**Krueppel-like factor 6 (KLF6) in Homo sapiens [Q99612]**

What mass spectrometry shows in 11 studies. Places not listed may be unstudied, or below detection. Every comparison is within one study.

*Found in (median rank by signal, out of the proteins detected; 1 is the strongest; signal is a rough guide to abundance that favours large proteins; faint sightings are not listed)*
• PANC-1 cells | #5600 of 8400 (1 study)

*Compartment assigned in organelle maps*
• nucleus | NCI-H1568 cells, NCI-H1975 cells, NCI-H2009 cells, NCI-H727 cells

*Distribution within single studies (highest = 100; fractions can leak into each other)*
• HCC1599 cells 100, HCC2157 cells 100, BT-549 cells 81, MDA-MB-231 cells 74, down to MDA-MB-468 cells 41
• TALL-104 cells 100, CCRF-HSB-2 cells 93, DND-41 cells 90, ALL-SIL cells 83, down to P12-ICHIKAWA cells 9

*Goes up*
• triciribine (6 h) vs DMSO (6 h) — human ALL-SIL T-cell acute lymphoblastic leukemia cells — 1.4× (n=4)
• MG132 vs DMSO in cysteine-free medium — human HEK293T cells — quantified only in MG132 cys-free (n=4)
• 8 uM Bortezomib (4 h) vs untreated, proliferative cells — human IMR90 lung fibroblasts — 2.9× (n=4)
• 8 uM Bortezomib (4 h) vs untreated, senescent cells — human IMR90 lung fibroblasts — 2.4× (n=4)

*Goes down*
• ancestral SARS-CoV-2 (7 days) vs not infected — human Calu-3 lung adenocarcinoma cells — 1.6× (n=3)
• alpha variant SARS-CoV-2 (7 days) vs not infected — human Calu-3 lung adenocarcinoma cells — 2.1× (n=3)
• vvDD-IL15 vaccinia virus infection vs mock — human PANC-1 pancreatic carcinoma cells — 1.7× (n=4)
• vvDD-IL2 vaccinia virus infection vs mock — human PANC-1 pancreatic carcinoma cells — 1.5× (n=4)

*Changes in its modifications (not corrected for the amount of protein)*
• S150 and/or S151 phosphorylation (Q99612): doxycycline-induced KRAS G12D vs vehicle — human iPSC-derived alveolar epithelial type 2 cells carrying doxycycline-inducible KRAS G12D — 1.5× lower (n=4)
• S171 phosphorylation (Q99612): DYRK1A(WT)-SFB overexpression vs parental — human RPE-1 retinal pigment epithelial cells — 2.1× lower (n=4)
• S171 phosphorylation (Q99612): kinase-dead DYRK1A(K188R)-SFB vs wild-type DYRK1A-SFB overexpression — human RPE-1 retinal pigment epithelial cells — 2.7× higher (n=4)
• S192 phosphorylation (Q99612): vvDD-IL2 vaccinia virus infection vs mock — human PANC-1 pancreatic carcinoma cells — 2× lower (n=4)